== yddE, Uncharacterized isomerase YddE in Escherichia coli ==

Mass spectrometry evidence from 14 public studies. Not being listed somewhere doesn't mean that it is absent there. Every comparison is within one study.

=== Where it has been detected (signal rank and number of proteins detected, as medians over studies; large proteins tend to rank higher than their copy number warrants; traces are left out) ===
- cultured cells; rank 1300 of 2200 (11 studies, middle half 1000 to 1500)

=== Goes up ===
- Escherichia coli BW25113 cultures | ssrA deletion vs wild type, mid-log in LB | 2.6× (n=3)
- Escherichia coli ATCC 25922 grown to early stationary phase in Mueller-Hinton broth | nitroxoline-resistant mutant M1 vs wild type | 2× (n=4)
- Escherichia coli ATCC 25922 grown to early stationary phase in Mueller-Hinton broth | nitroxoline-resistant mutant M7 vs wild type | 2× (n=4)

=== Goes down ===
- Escherichia coli ATCC 25922 cells grown in LB to early stationary phase | corramycin (0.125x MIC) vs DMSO | 1.8× (n=4)